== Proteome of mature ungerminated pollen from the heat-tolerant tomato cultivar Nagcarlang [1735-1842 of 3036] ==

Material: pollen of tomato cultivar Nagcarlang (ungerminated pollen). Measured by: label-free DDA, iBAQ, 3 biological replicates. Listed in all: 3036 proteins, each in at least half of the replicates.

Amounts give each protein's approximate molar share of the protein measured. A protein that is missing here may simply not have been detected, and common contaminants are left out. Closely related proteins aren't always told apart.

Solyc12g057130.3.1 FAM.1 (Solyc12g057130.3.1FAM.1): 25 ppm, found in 2 of 3; Solyc02g079210.3.1 Multiple organellar RNA editing factor 5, mitochondrial (AHRD V3.3 *** A0A2G3D600_CAPCH) (Solyc02g079210.3.1MultipleorganellarRNAe): 25 ppm; Solyc02g062750.4.1 sugar facilitator protein 9 (Solyc02g062750.4.1sugarfacilitatorprotei): 25 ppm; Solyc12g099770.2.1 Mitochondrial fission.1 (Solyc12g099770.2.1Mitochondrialfission.1): 25 ppm; Solyc09g074360.4.1 RNA binding protein (AHRD V3.3 *** B6UFA0_MAIZE) (B6UFA0) from Zea mays: 25 ppm; Solyc11g072290.3.1 Cysteine and histidine-rich domain-containing protein RA.1 (Solyc11g072290.3.1Cysteineandhistidine-r): 25 ppm; Solyc09g009170.4.1 ACI14 (Solyc09g009170.4.1ACI14): 24 ppm; Solyc01g006800.4.1 Methionine aminopeptidase 2 (AHRD V3.3 *** A0A2G3AXU8_CAPCH) (A0A2G3AXU8): 24 ppm, found in 2 of 3; Solyc12g009610.2.1 RabGAP/TBC domain-containing protein (AHRD V3.3 *** A0A2U1MDC7_ARTAN) (CTI12_AA393100) from Artemisia annua: 24 ppm; Solyc08g007420.3.1 LELDH2 L-lactate dehydrogenase (Solyc08g007420.3.1LELDH2L-lactatedehydro): 24 ppm; Solyc07g005480.3.1 Formin-like protein (AHRD V3.3 *-* A0A2G3BXE8_CAPCH) (A0A2G3BXE8): 24 ppm; Solyc11g033280.2.1 ATP-dependent RNA helicase (AHRD V3.3 *** U9T5U8_RHIID) (GLOIN_2v1731201) from Rhizophagus irregularis: 24 ppm; Solyc07g042315.1.1 3-oxoacyl-[acyl-carrier-protein] synthase (AHRD V3.3 *** A0A0D3GTI7_9ORYZ) (A0A0D3GTI7) from Oryza barthii: 24 ppm; Solyc06g060600.3.1 Trehalose 6-phosphate phosphatase (AHRD V3.3 *** A0A1U8H254_CAPAN) (T459_16904) from Capsicum annuum: 24 ppm; Solyc08g074790.3.1 Eukaryotic translation initiation factor 3 subunit G (AHRD V3.3 *** A0A1U8GXM8_CAPAN) (T459_01148) from Capsicum annuum: 24 ppm; Solyc10g006930.4.1 Plant intracellular Ras-group-related LRR protein (AHRD V3.3 *** A0A2R6QK70_ACTCH) (CEY00_Acc16788) from Actinidia chinensis: 24 ppm; Solyc12g089150.2.1 Syntaxin-.1 (Solyc12g089150.2.1Syntaxin-.1): 24 ppm; Solyc04g055000.3.1 inactive TPR repeat-containing thioredoxin TTL3-like (AHRD V3.3 *** A0A2I4H3Y7_9ROSI) (LOC109013291) from Juglans regia: 24 ppm; Solyc00g500332.1.1 ATP synthase subunit alpha, chloroplastic (AHRD V3.3 *** I6N942_DATST) (I6N942) from Datura stramonium: 24 ppm, found in 2 of 3; Solyc08g015630.3.1 Inositol-tetrakisphosphate 1-kinase (AHRD V3.3 *** A0A200PM73_9MAGN) (BVC80_717g16) from Macleaya cordata: 24 ppm; Solyc07g015860.3.1 peptide deformylase AF271258 (Solyc07g015860.3.1peptidedeformylaseAF27): 24 ppm; Solyc02g068690.3.1 Exostosin-like protein (AHRD V3.3 *** A0A2U1LYJ8_ARTAN) (CTI12_AA429860) from Artemisia annua: 24 ppm; Solyc01g010370.3.1 S-adenosyl-L-methionine-dependent methyltransferases superfamily protein (AHRD V3.3 *** A0A2U1P6Q5_ARTAN) (CTI12_AA187390) from Artemisia annua: 23 ppm; Solyc02g079130.3.1 SEC-C motif containing protein (AHRD V3.3 *** A0A2U1MX42_ARTAN) (CTI12_AA328620) from Artemisia annua: 23 ppm; Solyc08g006090.3.1 Peptidyl-prolyl cis-trans isomerase (AHRD V3.3 *** A0A2G2W455_CAPBA) (CQW23_18865) from Capsicum baccatum: 23 ppm; Solyc05g005780.3.1 AP.1 (Solyc05g005780.3.1AP.1): 23 ppm.
Solyc02g082230.4.1 Serine/threonine-protein phosphatase (AHRD V3.3 *** A0A2G2XFJ1_CAPBA) (CQW23_04736) from Capsicum baccatum: 23 ppm; Solyc02g080940.3.1 Pyridoxal phosphate homeostasis protein (AHRD V3.3 *** A0A1U8FN56_CAPAN) (T459_05916) from Capsicum annuum: 23 ppm; Solyc11g065920.2.1 Xanthine dehydrogenase (AHRD V3.3 *** A0A2G2VNZ2_CAPBA) (CQW23_26489) from Capsicum baccatum: 23 ppm; Solyc11g072550.2.1 4,5-DOPA dioxygenase extradiol (AHRD V3.3 *** A0A2G2YGD8_CAPAN) (A0A2G2YGD8) from Capsicum annuum: 23 ppm; Solyc02g082800.3.1 Ubiquitin domain-containing protein DSK2b (AHRD V3.3 *** A0A2G2XFV2_CAPBA) (CQW23_04868) from Capsicum baccatum: 23 ppm; Solyc01g091460.3.1 Brefeldin A-inhibited guanine nucleotide-exchange protein 2 (AHRD V3.3 *** A0A2G2XNT6_CAPBA) (CQW23_01526) from Capsicum baccatum: 23 ppm; Solyc06g067960.3.1 Glutaredoxin (AHRD V3.3 *** A0A200RBL6_9MAGN) (BVC80_1665g61) from Macleaya cordata: 23 ppm; Solyc01g106450.3.1 L-galactose dehydrogenase (AHRD V3.3 *** A0A2G3BV20_CAPCH) (A0A2G3BV20): 23 ppm; Solyc09g018730.4.1 Ubiquitin carboxyl-terminal hydrolase (AHRD V3.3 *** A0A1U8E1K2_CAPAN) (T459_23302) from Capsicum annuum: 23 ppm; Solyc03g007950.3.1 Pectin lyase-like superfamily protein (AHRD V3.3 *** O81746_ARATH) (At4g23500) from Arabidopsis thaliana: 23 ppm; Solyc08g082440.3.1 UDP-glucose 4-epimerase (AHRD V3.3 *** Q6XZA0_SOLTU) (StUGE45) from Solanum lycopersicum: 23 ppm; Solyc06g052030.3.1 Importin subunit beta.1 (Solyc06g052030.3.1Importinsubunitbeta.1): 23 ppm; Solyc06g068860.3.1 Alpha-mannosidase (AHRD V3.3 *** E0XN34_SOLLC) (LOC100500729) from Solanum lycopersicum: 23 ppm; Solyc03g117780.3.1 Ubiquitin receptor RAD23c (AHRD V3.11 *-* tr (A0A2G3CZQ8): 23 ppm; Solyc11g066130.1.1 osmotin (Solyc11g066130.1.1osmotin): 23 ppm; Membrane-associated protein Vipp1 (vipp1) from Nostoc punctiforme: 23 ppm; Solyc05g005520.1.1 Protein phosphatase inhibitor 2-like (AHRD V3.3 *** A0A2K3NNM1_TRIPR) (L195_g001059) from Trifolium pratense: 23 ppm, found in 2 of 3; Solyc08g067795.2.1 DnaJ protein like (AHRD V3.3 *** A0A2I0WJV4_9ASPA) (DNAJ1) from Dendrobium catenatum: 23 ppm; Solyc04g025870.4.1 AP.1 (Solyc04g025870.4.1AP.1): 23 ppm; Solyc11g070110.3.1 Clathrin interactor EPSIN.1 (Solyc11g070110.3.1ClathrininteractorEPSI): 23 ppm; Solyc05g018490.3.1 hypothetical protein (AHRD V3.3 *** AT2G25670.2) (Solyc05g018490.3.1hypotheticalprotein(AH): 23 ppm; Solyc10g048180.1.1 Amino acid transporter (AHRD V3.3 *** A0A200PYH9_9MAGN) (BVC80_8607g12) from Macleaya cordata: 23 ppm; Solyc03g058950.3.1 Inositol hexakisphosphate and diphosphoinositol-pentakisphosphate kinase (AHRD V3.3 *** A0A1U8GLV2_CAPAN) (T459_12173) from Capsicum annuum: 23 ppm; Solyc03g121960.3.1 Phospholipid:diacylglycerol acyltransferase (AHRD V3.3 *** A0A2U1KQW5_ARTAN) (CTI12_AA574710) from Artemisia annua: 23 ppm; Solyc10g081430.2.1 Exostosin-like (AHRD V3.3 *** A0A200QEG6_9MAGN) (BVC80_8041g2) from Macleaya cordata: 23 ppm; Solyc12g019880.1.1 Phosphatidylinositol 4-phosphate 5-kinase (AHRD V3.3 *** K4DDL1_SOLLC) (LOC101246219) from Solanum lycopersicum: 22 ppm.
Solyc11g070175.1.1 Pectinesterase (AHRD V3.3 *** A0A2G3BBX7_CAPCH) (A0A2G3BBX7): 22 ppm; Solyc04g074950.3.1 Dihydrofolate reductase (AHRD V3.3 *** A0A1P8B8P6_ARATH) (At4g24380) from Arabidopsis thaliana: 22 ppm; Solyc08g006810.1.1 fasciclin-like arabinogalactan protein 14 (AHRD V3.3 *-* A0A1U8FEP5_CAPAN) (A0A1U8FEP5): 22 ppm; Solyc11g006770.3.1 AMMEC.1 (Solyc11g006770.3.1AMMEC.1): 22 ppm; Solyc05g013580.4.1 Beta-1,4-N-acetylglucosaminyltransferase family protein (AHRD V3.3 *** A0A2U1NH94_ARTAN) (A0A2U1NH94) from Artemisia annua: 22 ppm; Solyc09g072900.4.1 endo-1,31,4-beta-D-glucanase-like (AHRD V3.3 *** A0A2I4F2X5_9ROSI) (A0A2I4F2X5) from Juglans regia: 22 ppm, found in 2 of 3; Solyc07g041490.3.1 Stress responsive A/B barrel domain protein (AHRD V3.3 *** A0A2K3L464_TRIPR) (L195_g029212) from Trifolium pratense: 22 ppm; Solyc12g088010.2.1 HYPERSENSITIVE TO PI STARVATION 4 (AHRD V3.3 *** F4I9T6_ARATH) (SAB) from Arabidopsis thaliana: 22 ppm; Solyc12g036200.2.1 Peptidyl-prolyl cis-trans isomerase (AHRD V3.3 *** A0A1U8EWD8_CAPAN),Pfam:PF13616 (A0A1U8EWD8) from Capsicum annuum: 22 ppm; Solyc01g010440.5.1 Glycine-rich protein (AHRD V3.11 *** tr (At1g27090) from Arabidopsis thaliana: 22 ppm; Solyc07g006850.3.1 Xyloglucan endotransglucosylase/hydrolase (AHRD V3.3 *** A0A2G2WAC4_CAPBA) (CQW23_16192) from Capsicum baccatum: 22 ppm; Solyc08g067910.3.1 Syntaxin (AHRD V3.3 *** A0A2G3BSP3_CAPCH) (A0A2G3BSP3): 22 ppm; Solyc10g047930.2.1 Peptide-methionine (R)-S-oxide reductase (AHRD V3.3 *** A7U629_TOBAC) (MsrB2) from Nicotiana tabacum: 22 ppm; Solyc03g123900.3.1 alpha-1,2-Mannosidase (AHRD V3.3 *** A0A2G3D1E2_CAPCH) (Solyc03g123900.3.1alpha-1): 22 ppm; Solyc05g054460.3.1 dolichyl-phosphate beta-glucosyltransferase-like (AHRD V3.3 *** A0A2I4DFB0_9ROSI) (LOC108979567) from Juglans regia: 22 ppm; Solyc09g061310.3.1 PPPDE putative thiol peptidase family protein (AHRD V3.3 *** A0A2U1N5E2_ARTAN) (CTI12_AA304330) from Artemisia annua: 22 ppm; Solyc06g082500.3.1 Nucleotide/sugar transporter family protein (AHRD V3.3 *** A0A2K3PIW2_TRIPR) (L195_g011922) from Trifolium pratense: 22 ppm, found in 2 of 3; Solyc01g105980.3.1 vacuole protein (AHRD V3.3 *** AT4G33625.1) (Solyc01g105980.3.1vacuoleprotein(AHRDV3.): 22 ppm; Solyc06g071960.4.1 Nucleoside diphosphate kinase (AHRD V3.3 *** A0A2G2WM92_CAPBA) (A0A2G2WM92) from Capsicum baccatum: 22 ppm; Solyc09g065520.5.1 Homocysteine S-methyltransferase (AHRD V3.11 *** tr (BVC80_9035g55) from Macleaya cordata: 22 ppm; Solyc04g050520.3.1 Translational activator GC.1 (Solyc04g050520.3.1Translationalactivator): 22 ppm; Solyc12g099230.2.1 Pectinesterase (AHRD V3.3 *** A0A2G3B5L4_CAPCH) (A0A2G3B5L4): 21 ppm; Solyc08g022210.4.1 Methylthioribose-1-phosphate isomerase (AHRD V3.3 *** A0A1U8DRF1_CAPAN) (T459_21340) from Capsicum annuum: 21 ppm; Solyc10g037980.2.1 Thioredoxin-like protein Clot (AHRD V3.3 *** A0A2G2XZE0_CAPAN) (T459_33244) from Capsicum annuum: 21 ppm; Solyc04g081300.4.1 Endoglucanase (AHRD V3.3 *** A0A2G3CQE2_CAPCH) (A0A2G3CQE2): 21 ppm; Solyc02g064700.3.1 Protein kinase superfamily protein (AHRD V3.3 *** A0A2U1NAV0_ARTAN) (CTI12_AA133050) from Artemisia annua: 21 ppm.
Solyc09g007630.3.1 P58IPK (Solyc09g007630.3.1P58IPK): 21 ppm; Solyc08g082830.3.1 Glutamine-dependent NAD(+) synthetase (AHRD V3.3 *** A0A2G3DAE2_CAPCH) (A0A2G3DAE2): 21 ppm; Solyc05g009240.3.1 DUF639 domain-containing protein (AHRD V3.3 *** A0A1Q3DGQ0_CEPFO) (CFOL_v3_35014) from Cephalotus follicularis: 21 ppm; Solyc12g010360.2.1 Plasma membrane ATPase (AHRD V3.3 *** A0A1U8E8S2_CAPAN) (T459_24500) from Capsicum annuum: 21 ppm; Solyc01g005820.4.1 Serine/arginine-rich-splicing factor SCL30A (AHRD V3.3 *** A0A0M9UMR8_NICAT) (SCL30A) from Nicotiana attenuata: 21 ppm; Solyc11g007740.2.1 Ribosome recycling factor (AHRD V3.3 *** A0A200QY71_9MAGN) (BVC80_1551g43) from Macleaya cordata: 21 ppm; Solyc01g079720.3.1 Protein phosphatase 2C 70 (AHRD V3.3 *** A0A1U8E8U4_CAPAN) (T459_02829) from Capsicum annuum: 21 ppm; Solyc12g009430.2.1 Methyltransferase FkbM (AHRD V3.3 *** A0A200QJ89_9MAGN) (BVC80_8985g17) from Macleaya cordata: 21 ppm; Solyc11g008590.2.1 CMP-sialic acid transporter 4 (AHRD V3.3 *** A0A2G2VE94_CAPBA) (CQW23_27637) from Capsicum baccatum: 21 ppm; Solyc06g060420.3.1 Prolyl-tRNA synthetase associated domain-containing protein 1-like (AHRD V3.3 *** A0A2K3MME3_TRIPR) (L195_g015087) from Trifolium pratense: 21 ppm; Solyc08g008330.3.1 hypothetical protein (AHRD V3.3 *** AT5G24165.2) (Solyc08g008330.3.1hypotheticalprotein(AH): 21 ppm; Solyc04g010230.4.1 Pectate lyase (AHRD V3.3 *** A0A2G2X9W3_CAPBA) (CQW23_08725) from Capsicum baccatum: 21 ppm; Solyc06g062530.4.1 Serine/threonine-protein phosphatase 2A 55 kDa regulatory subunit B (AHRD V3.3 *** A0A2G3C8Z4_CAPCH) (A0A2G3C8Z4): 21 ppm; Solyc10g080760.2.1 Nudix hydrolase 16, mitochondrial (AHRD V3.3 *** A0A1U8EIF2_CAPAN) (A0A1U8EIF2) from Capsicum annuum: 21 ppm; Solyc03g093690.3.1 Peptide methionine sulfoxide reductase (AHRD V3.3 *** A0A2G2X4W4_CAPBA) (CQW23_06952) from Capsicum baccatum: 21 ppm; Solyc04g076320.5.1 Argininosuccinate lyase (AHRD V3.11 *** tr (A0A2G3CP16): 21 ppm; Solyc11g012730.3.1 Thioredoxin domain (AHRD V3.3 *** A0A200PS21_9MAGN) (BVC80_8693g9) from Macleaya cordata: 21 ppm; Solyc11g062320.2.1 Proteasome-associated protein ECM29 (AHRD V3.3 *** A0A2K3MSJ3_TRIPR) (L195_g016949) from Trifolium pratense: 21 ppm; Solyc06g076890.1.1 Pleckstrin homology domain-containing protein.1 (Solyc06g076890.1.1Pleckstrinhomologydoma): 21 ppm; Solyc06g082270.2.1 Mitochondrial import inner membrane translocase subunit TIM17-like protein (AHRD V3.3 *** A0A2K3N0X5_TRIPR) (A0A2K3N0X5) from Trifolium pratense: 21 ppm, found in 2 of 3; Solyc04g081820.3.1 la-related protein 1C-like (AHRD V3.3 *** A0A2I4H6L2_9ROSI) (LOC109013957) from Juglans regia: 21 ppm; Solyc04g063280.3.1 ENTH/VHS, Target of Myb protein.1 (Solyc04g063280.3.1ENTH/VHS): 20 ppm; Solyc11g069860.3.1 Glutaredoxin (AHRD V3.3 *-* A0A200QZ41_9MAGN) (BVC80_1829g54) from Macleaya cordata: 20 ppm, found in 2 of 3; Solyc01g066050.3.1 Tetratricopeptide repeat-containing domain (AHRD V3.3 *** A0A200PWL4_9MAGN) (BVC80_9091g120) from Macleaya cordata: 20 ppm; Solyc04g007960.4.1 Caleosin (AHRD V3.3 *** A0A200QL80_9MAGN) (BVC80_1749g22) from Macleaya cordata: 20 ppm; Solyc10g009050.3.1 DUF616 domain-containing protein (AHRD V3.3 *** A0A1Q3BIE2_CEPFO) (CFOL_v3_11174) from Cephalotus follicularis: 20 ppm.
Solyc03g095220.3.1 Translocase of chloroplast (AHRD V3.3 *** A0A1U8G0U4_CAPAN) (T459_09005) from Capsicum annuum: 20 ppm; Solyc03g118670.3.1 ERAD-associated E3 ubiquitin-protein ligase component HRD3A (AHRD V3.3 *** A0A1J3CQU4_NOCCA) (GA_TR13282_c0_g1_i1_g.42175) from Noccaea caerulescens: 20 ppm; Solyc09g064940.2.1 Phenazine biosynthesis PhzF protein (AHRD V3.3 *** A0A200Q4V2_9MAGN) (BVC80_441g300) from Macleaya cordata: 20 ppm; Solyc12g056060.3.1 myosin heavy chain-like protein (AHRD V3.3 *** AT5G41780.4) (Solyc12g056060.3.1myosinheavychain-likep): 20 ppm.